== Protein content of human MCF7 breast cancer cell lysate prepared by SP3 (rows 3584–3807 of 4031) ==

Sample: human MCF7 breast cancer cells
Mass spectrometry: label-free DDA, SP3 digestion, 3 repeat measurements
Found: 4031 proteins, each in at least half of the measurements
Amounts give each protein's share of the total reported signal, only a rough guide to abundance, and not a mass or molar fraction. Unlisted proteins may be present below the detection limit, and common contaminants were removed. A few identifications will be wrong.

MOCS2 – Molybdopterin synthase catalytic subunit [7 ppm, detected in 2 of 3]
COMMD4 – COMM domain-containing protein 4 [7 ppm]
VPS26B – Vacuolar protein sorting-associated protein 26B [7 ppm]
RDH13 – Retinol dehydrogenase 13 [7 ppm]
PCCA – Propionyl-CoA carboxylase alpha chain, mitochondrial [7 ppm]
CDC40 – Pre-mRNA-processing factor 17 [7 ppm]
ZMYM3 – Zinc finger MYM-type protein 3 [7 ppm, detected in 2 of 3]
TERF2 – Telomeric repeat-binding factor 2 [7 ppm]
VPS13A – Intermembrane lipid transfer protein VPS13A [7 ppm]
TOM1L2 – TOM1-like protein 2 [7 ppm]
ATXN2 – Ataxin-2 [7 ppm]
NUP58 – Nucleoporin p58/p45 [6.9 ppm, detected in 2 of 3]
PTK2 – Focal adhesion kinase 1 [6.9 ppm]
PTPMT1 – Phosphatidylglycerophosphatase and protein-tyrosine phosphatase 1 [6.9 ppm]
XRN1 – 5'-3' exoribonuclease 1 [6.9 ppm, detected in 2 of 3]
TELO2 – Telomere length regulation protein TEL2 homolog [6.9 ppm]
TBC1D10A – TBC1 domain family member 10A [6.9 ppm]
DIMT1 – Dimethyladenosine transferase [6.9 ppm, detected in 2 of 3]
POGLUT1 – Protein O-glucosyltransferase 1 [6.9 ppm]
ATG9A – Autophagy-related protein 9A [6.9 ppm, detected in 2 of 3]
UNC119B – Protein unc-119 homolog B [6.8 ppm, detected in 2 of 3]
MT-ND4 – NADH-ubiquinone oxidoreductase chain 4 [6.8 ppm]
CRTC1 – CREB-regulated transcription coactivator 1 [6.8 ppm]
GSE1 – Genetic suppressor element 1 [6.8 ppm]
SBNO1 – Protein strawberry notch homolog 1 [6.8 ppm]
CTSH – Pro-cathepsin H [6.8 ppm]
DOP1B – Protein DOP1B [6.8 ppm]
MT-CO1 – Cytochrome c oxidase subunit 1 [6.8 ppm, detected in 2 of 3]
PPIL4 – Peptidyl-prolyl cis-trans isomerase-like 4 [6.8 ppm, detected in 2 of 3]
CD63 – CD63 antigen [6.8 ppm]
MED1 – Mediator of RNA polymerase II transcription subunit 1 [6.8 ppm]
THAP12 – 52 kDa repressor of the inhibitor of the protein kinase [6.8 ppm]
AGO1 – Protein argonaute-1 [6.8 ppm, detected in 2 of 3]
CHD3 – Chromodomain-helicase-DNA-binding protein 3 [6.8 ppm]
RPL7L1 – Ribosomal protein uL30-like [6.7 ppm, detected in 2 of 3]
GTF2E1 – General transcription factor IIE subunit 1 [6.7 ppm]
NSMCE3 – Non-structural maintenance of chromosomes element 3 homolog [6.7 ppm]
ACAD10 – Acyl-CoA dehydrogenase family member 10 [6.7 ppm, detected in 2 of 3]
LNPK – Endoplasmic reticulum junction formation protein lunapark [6.6 ppm]
NEDD4L – E3 ubiquitin-protein ligase NEDD4-like [6.6 ppm]
MAP3K20 – Mitogen-activated protein kinase kinase kinase 20 [6.6 ppm]
MSH3 – DNA mismatch repair protein Msh3 [6.6 ppm]
GINS4 – DNA replication complex GINS protein SLD5 [6.6 ppm, detected in 2 of 3]
APIP – Methylthioribulose-1-phosphate dehydratase [6.6 ppm]
DCAKD – Dephospho-CoA kinase domain-containing protein [6.6 ppm]
CD58 – Lymphocyte function-associated antigen 3 [6.6 ppm]
DNAAF10 – Dynein axonemal assembly factor 10 [6.6 ppm]
NCBP2AS2 – Protein NCBP2AS2 [6.6 ppm, detected in 2 of 3]
YEATS4 – YEATS domain-containing protein 4 [6.5 ppm]
MDC1 – Mediator of DNA damage checkpoint protein 1 [6.5 ppm]
GATD1 – Glutamine amidotransferase-like class 1 domain-containing protein 1 [6.5 ppm]
IPO8 – Importin-8 [6.5 ppm]
KNOP1 – Lysine-rich nucleolar protein 1 [6.5 ppm]
PRKACB – cAMP-dependent protein kinase catalytic subunit beta [6.5 ppm]
GINS1 – DNA replication complex GINS protein PSF1 [6.5 ppm]
NAT1 – Arylamine N-acetyltransferase 1 [6.4 ppm]
WDR36 – WD repeat-containing protein 36 [6.4 ppm]
CHMP7 – Charged multivesicular body protein 7 [6.4 ppm]
CAPN9 – Calpain-9 [6.4 ppm]
SPRYD7 – SPRY domain-containing protein 7 [6.4 ppm]
EEIG1 – Early estrogen-induced gene 1 protein [6.4 ppm]
HPF1 – Histone PARylation factor 1 [6.4 ppm]
MCAT – Malonyl-CoA-acyl carrier protein transacylase, mitochondrial [6.4 ppm]
LRRC41 – Leucine-rich repeat-containing protein 41 [6.4 ppm]
AP4E1 – AP-4 complex subunit epsilon-1 [6.4 ppm]
ZNF316 – Zinc finger protein 316 [6.4 ppm]
SMARCD1 – SWI/SNF-related matrix-associated actin-dependent regulator of chromatin subfamily D member 1 [6.3 ppm]
INPP5K – Inositol polyphosphate 5-phosphatase K [6.3 ppm]
PTGR3 – Prostaglandin reductase 3 [6.3 ppm]
MIOS – GATOR2 complex protein MIOS [6.3 ppm]
VPS37B – Vacuolar protein sorting-associated protein 37B [6.3 ppm, detected in 2 of 3]
MISP3 – Uncharacterized protein MISP3 [6.3 ppm]
RABL3 – Rab-like protein 3 [6.3 ppm]
CDC16 – Cell division cycle protein 16 homolog [6.3 ppm, detected in 2 of 3]
BNIP1 – Vesicle transport protein SEC20 [6.3 ppm, detected in 2 of 3]
REXO2 – Oligoribonuclease, mitochondrial [6.3 ppm]
MVB12A – Multivesicular body subunit 12A [6.3 ppm, detected in 2 of 3]
LHPP – Phospholysine phosphohistidine inorganic pyrophosphate phosphatase [6.2 ppm]
ANKRD52 – Serine/threonine-protein phosphatase 6 regulatory ankyrin repeat subunit C [6.2 ppm, detected in 2 of 3]
BCKDHB – 2-oxoisovalerate dehydrogenase subunit beta, mitochondrial [6.2 ppm, detected in 2 of 3]
RRS1 – Ribosome biogenesis regulatory protein homolog [6.2 ppm, detected in 2 of 3]
PIK3CA – Phosphatidylinositol 4,5-bisphosphate 3-kinase catalytic subunit alpha isoform [6.2 ppm]
NOP10 – H/ACA ribonucleoprotein complex subunit 3 [6.2 ppm, detected in 2 of 3]
UQCC6 – Ubiquinol-cytochrome c reductase complex assembly factor 6 [6.2 ppm]
NECTIN1 – Nectin-1 [6.1 ppm, detected in 2 of 3]
TMEM87B – Transmembrane protein 87B [6.1 ppm, detected in 2 of 3]
SIRT2 – NAD-dependent protein deacetylase sirtuin-2 [6.1 ppm]
CDK13 – Cyclin-dependent kinase 13 [6.1 ppm]
SPECC1 – Cytospin-B [6.1 ppm]
GTF2H1 – General transcription factor IIH subunit 1 [6.1 ppm]
SPATS2 – Spermatogenesis-associated serine-rich protein 2 [6.1 ppm]
PCF11 – Pre-mRNA cleavage complex 2 protein Pcf11 [6.1 ppm]
RRAS2 – Ras-related protein R-Ras2 [6.1 ppm, detected in 2 of 3]
CDK7 – Cyclin-dependent kinase 7 [6.1 ppm]
NAB2 – NGFI-A-binding protein 2 [6 ppm, detected in 2 of 3]
ARNT – Aryl hydrocarbon receptor nuclear translocator [6 ppm]
TMEM11 – Transmembrane protein 11, mitochondrial [6 ppm, detected in 2 of 3]
ERLEC1 – Endoplasmic reticulum lectin 1 [6 ppm, detected in 2 of 3]
ANKHD1 – Ankyrin repeat and KH domain-containing protein 1 [6 ppm]
MRPL30 – Large ribosomal subunit protein uL30m [6 ppm]
TRPT1 – tRNA 2'-phosphotransferase 1 [6 ppm]
CLN3 – Battenin [6 ppm, detected in 2 of 3]
DLG5 – Disks large homolog 5 [5.9 ppm, detected in 2 of 3]
HEBP2 – Heme-binding protein 2 [5.9 ppm]
DIP2A – Disco-interacting protein 2 homolog A [5.9 ppm]
NHP2 – H/ACA ribonucleoprotein complex subunit 2 [5.9 ppm, detected in 2 of 3]
PCLAF – PCNA-associated factor [5.9 ppm]
PSMG4 – Proteasome assembly chaperone 4 [5.9 ppm]
KIF1B – Kinesin-like protein KIF1B [5.9 ppm]
MED8 – Mediator of RNA polymerase II transcription subunit 8 [5.9 ppm]
BICD2 – Protein bicaudal D homolog 2 [5.9 ppm, detected in 2 of 3]
NUCB2 – Nucleobindin-2 [5.9 ppm]
UPF3B – Regulator of nonsense transcripts 3B [5.9 ppm, detected in 2 of 3]
NSMCE1 – Non-structural maintenance of chromosomes element 1 homolog [5.9 ppm]
AIDA – Axin interactor, dorsalization-associated protein [5.8 ppm]
NDC1 – Nucleoporin NDC1 [5.8 ppm]
ZZEF1 – Zinc finger ZZ-type and EF-hand domain-containing protein 1 [5.8 ppm, detected in 2 of 3]
DDX31 – ATP-dependent DNA helicase DDX31 [5.8 ppm]
OGFOD2 – 2-oxoglutarate and iron-dependent oxygenase domain-containing protein 2 [5.8 ppm]
GTF2H4 – General transcription factor IIH subunit 4 [5.8 ppm]
NCAPD3 – Condensin-2 complex subunit D3 [5.8 ppm]
CLASP2 – CLIP-associating protein 2 [5.7 ppm]
PRIM2 – DNA primase large subunit [5.7 ppm]
AGPAT2 – 1-acyl-sn-glycerol-3-phosphate acyltransferase beta [5.7 ppm]
MRPS28 – Small ribosomal subunit protein bS1m [5.7 ppm, detected in 2 of 3]
SMAP2 – Stromal membrane-associated protein 2 [5.7 ppm]
EP400 – E1A-binding protein p400 [5.7 ppm]
PNO1 – RNA-binding protein PNO1 [5.7 ppm, detected in 2 of 3]
POLD3 – DNA polymerase delta subunit 3 [5.7 ppm]
CCDC25 – Coiled-coil domain-containing protein 25 [5.7 ppm, detected in 2 of 3]
MED30 – Mediator of RNA polymerase II transcription subunit 30 [5.7 ppm]
WNK1 – Serine/threonine-protein kinase WNK1 [5.7 ppm]
COQ8B – Atypical kinase COQ8B, mitochondrial [5.7 ppm]
NUB1 – NEDD8 ultimate buster 1 [5.6 ppm]
POLR1G – DNA-directed RNA polymerase I subunit RPA34 [5.6 ppm, detected in 2 of 3]
SIRT5 – NAD-dependent protein deacylase sirtuin-5, mitochondrial [5.6 ppm]
TRUB1 – Pseudouridylate synthase TRUB1 [5.6 ppm, detected in 2 of 3]
SLC25A29 – Mitochondrial basic amino acids transporter [5.6 ppm]
RRP8 – Ribosomal RNA-processing protein 8 [5.6 ppm, detected in 2 of 3]
DCLK1 – Serine/threonine-protein kinase DCLK1 [5.6 ppm, detected in 2 of 3]
ARHGAP36 – Rho GTPase-activating protein 36 [5.6 ppm]
PAXBP1 – PAX3- and PAX7-binding protein 1 [5.6 ppm]
ATP5MF – ATP synthase F(0) complex subunit f, mitochondrial [5.6 ppm, detected in 2 of 3]
GALNT1 – Polypeptide N-acetylgalactosaminyltransferase 1 [5.6 ppm]
TUBGCP3 – Gamma-tubulin complex component 3 [5.5 ppm, detected in 2 of 3]
RBM33 – RNA-binding protein 33 [5.5 ppm, detected in 2 of 3]
EIPR1 – EARP and GARP complex-interacting protein 1 [5.5 ppm, detected in 2 of 3]
VPS8 – Vacuolar protein sorting-associated protein 8 homolog [5.5 ppm, detected in 2 of 3]
NAA40 – N-alpha-acetyltransferase 40 [5.5 ppm]
CKS2 – Cyclin-dependent kinases regulatory subunit 2 [5.5 ppm]
ANKMY2 – Ankyrin repeat and MYND domain-containing protein 2 [5.5 ppm, detected in 2 of 3]
ZC3H11A – Zinc finger CCCH domain-containing protein 11A [5.5 ppm]
PXMP2 – Peroxisomal membrane protein 2 [5.5 ppm]
MTIF2 – Translation initiation factor IF-2, mitochondrial [5.5 ppm, detected in 2 of 3]
CDC42EP4 – Cdc42 effector protein 4 [5.5 ppm, detected in 2 of 3]
WDR3 – WD repeat-containing protein 3 [5.5 ppm, detected in 2 of 3]
RAB32 – Ras-related protein Rab-32 [5.5 ppm]
PLPP6 – Polyisoprenoid diphosphate/phosphate phosphohydrolase PLPP6 [5.4 ppm]
UBE2R2 – Ubiquitin-conjugating enzyme E2 R2 [5.4 ppm]
SYK – Tyrosine-protein kinase SYK [5.4 ppm]
URB1 – Nucleolar pre-ribosomal-associated protein 1 [5.4 ppm]
FAAH – Fatty-acid amide hydrolase 1 [5.4 ppm, detected in 2 of 3]
ZNF30/ZFP30/ZFP14/… – Zinc finger protein 30 [5.4 ppm]
POLG2 – DNA polymerase subunit gamma-2 [5.4 ppm, detected in 2 of 3]
SLC25A40 – Mitochondrial glutathione transporter SLC25A40 [5.4 ppm, detected in 2 of 3]
STK4 – Serine/threonine-protein kinase 4 [5.4 ppm]
RNF113A – E3 ubiquitin-protein ligase RNF113A [5.4 ppm]
HELLS – Lymphoid-specific helicase [5.4 ppm]
PHKA2 – Phosphorylase b kinase regulatory subunit alpha, liver isoform [5.4 ppm, detected in 2 of 3]
CSNK1G1 – Casein kinase I isoform gamma-1 [5.3 ppm]
NOP53 – Ribosome biogenesis protein NOP53 [5.3 ppm, detected in 2 of 3]
ZNF598 – E3 ubiquitin-protein ligase ZNF598 [5.3 ppm]
MAP4K4 – Mitogen-activated protein kinase kinase kinase kinase 4 [5.3 ppm]
MICALL2 – MICAL-like protein 2 [5.3 ppm]
NOTCH3 – Neurogenic locus notch homolog protein 3 [5.3 ppm]
MUC1 – Mucin-1 [5.3 ppm, detected in 2 of 3]
ABRAXAS2 – BRISC complex subunit Abraxas 2 [5.3 ppm, detected in 2 of 3]
TRAPPC10 – Trafficking protein particle complex subunit 10 [5.3 ppm, detected in 2 of 3]
C15orf40 – UPF0235 protein C15orf40 [5.3 ppm, detected in 2 of 3]
RUSF1 – RUS family member 1 [5.3 ppm]
DCAF11 – DDB1- and CUL4-associated factor 11 [5.2 ppm]
TBC1D17 – TBC1 domain family member 17 [5.2 ppm, detected in 2 of 3]
BLOC1S4 – Biogenesis of lysosome-related organelles complex 1 subunit 4 [5.2 ppm]
ECI2 – Enoyl-CoA delta isomerase 2 [5.2 ppm, detected in 2 of 3]
RTN2 – Reticulon-2 [5.2 ppm]
MZT2A/MZT2B – Mitotic-spindle organizing protein 2A [5.2 ppm]
ZGPAT – Zinc finger CCCH-type with G patch domain-containing protein [5.2 ppm]
SRBD1 – S1 RNA-binding domain-containing protein 1 [5.2 ppm]
ARMCX2 – Armadillo repeat-containing X-linked protein 2 [5.2 ppm, detected in 2 of 3]
NBAS – NBAS subunit of NRZ tethering complex [5.2 ppm]
RELCH – RAB11-binding protein RELCH [5.2 ppm]
FOSL2 – Fos-related antigen 2 [5.2 ppm]
STAT5B – Signal transducer and activator of transcription 5B [5.2 ppm, detected in 2 of 3]
QPCTL – Glutaminyl-peptide cyclotransferase-like protein [5.1 ppm, detected in 2 of 3]
C3orf38 – Uncharacterized protein C3orf38 [5.1 ppm, detected in 2 of 3]
MRPL32 – Large ribosomal subunit protein bL32m [5.1 ppm, detected in 2 of 3]
DUSP23 – Dual specificity protein phosphatase 23 [5.1 ppm]
ZYG11B – Protein zyg-11 homolog B [5.1 ppm]
FAIM – Fas apoptotic inhibitory molecule 1 [5.1 ppm]
RICTOR – Rapamycin-insensitive companion of mTOR [5.1 ppm]
UBR2 – E3 ubiquitin-protein ligase UBR2 [5.1 ppm, detected in 2 of 3]
IREB2 – Iron-responsive element-binding protein 2 [5.1 ppm, detected in 2 of 3]
TRMT2B – tRNA (uracil-5-)-methyltransferase homolog B [5.1 ppm]
PEX3 – Peroxisomal biogenesis factor 3 [5.1 ppm]
D2HGDH – D-2-hydroxyglutarate dehydrogenase, mitochondrial [5.1 ppm, detected in 2 of 3]
SLC12A9 – Solute carrier family 12 member 9 [5 ppm]
ERAL1 – GTPase Era, mitochondrial [5 ppm, detected in 2 of 3]
POP4 – Ribonuclease P protein subunit p29 [5 ppm]
AP1S3 – AP-1 complex subunit sigma-3 [5 ppm]
RAB8B – Ras-related protein Rab-8B [5 ppm]
POU2F1/POU2F3 – POU domain, class 2, transcription factor 1 [5 ppm, detected in 2 of 3]
SUPV3L1 – ATP-dependent RNA helicase SUPV3L1, mitochondrial [5 ppm, detected in 2 of 3]
TRMT1 – tRNA (guanine(26)-N(2))-dimethyltransferase [5 ppm]
SNX24 – Sorting nexin-24 [5 ppm]
INPP5A – Inositol polyphosphate-5-phosphatase A [5 ppm]
NDUFAF1 – Complex I intermediate-associated protein 30, mitochondrial [5 ppm, detected in 2 of 3]
USP34 – Ubiquitin carboxyl-terminal hydrolase 34 [5 ppm]
CAMK2D – Calcium/calmodulin-dependent protein kinase type II subunit delta [4.9 ppm, detected in 2 of 3]
APPBP2 – Amyloid protein-binding protein 2 [4.9 ppm]
ARHGEF5 – Rho guanine nucleotide exchange factor 5 [4.9 ppm]
SLC25A22 – Mitochondrial glutamate carrier 1 [4.9 ppm, detected in 2 of 3]
TBC1D24 – TBC1 domain family member 24 [4.8 ppm, detected in 2 of 3]
TMEM30B – Cell cycle control protein 50B [4.8 ppm, detected in 2 of 3]
TRAPPC1 – Trafficking protein particle complex subunit 1 [4.8 ppm, detected in 2 of 3]